Cacnb4 (Voltage-dependent L-type calcium channel subunit beta-4), Rattus norvegicus

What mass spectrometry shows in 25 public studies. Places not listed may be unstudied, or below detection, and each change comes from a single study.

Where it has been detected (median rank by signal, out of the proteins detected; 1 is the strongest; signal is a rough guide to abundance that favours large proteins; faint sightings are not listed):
cerebellum molecular layer | #1400 of 5100 (1 study)
visual cortex | #930 of 1900 (1 study)
lateral septum | #1400 of 3800 (1 study)
hippocampus | #1700 of 4800 (7 studies, 1500 to 2400)
cerebral cortex | #1600 of 3900 (1 study)
neocortex | #1500 of 3300 (1 study)
spinal cord | #2100 of 6200 (3 studies, 1800 to 3800)
medial prefrontal cortex | #1800 of 4500 (1 study)
frontal cortex | #2300 of 5800 (2 studies, 2000 to 2500)
brain | #1700 of 3100 (6 studies, 1100 to 2500)
cerebellar white matter | #2300 of 4900 (1 study)
medial amygdala | #2400 of 4500 (1 study)
neurointermediate lobe of pituitary | #4800 of 7800 (1 study)

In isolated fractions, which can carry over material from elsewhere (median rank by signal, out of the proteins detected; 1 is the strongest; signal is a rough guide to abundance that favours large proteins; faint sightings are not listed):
frontal cortex, synaptosomes | #1600 of 6700 (1 study)

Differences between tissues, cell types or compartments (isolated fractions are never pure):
Rattus norvegicus; brain vs liver: quantified only in brain (n=3)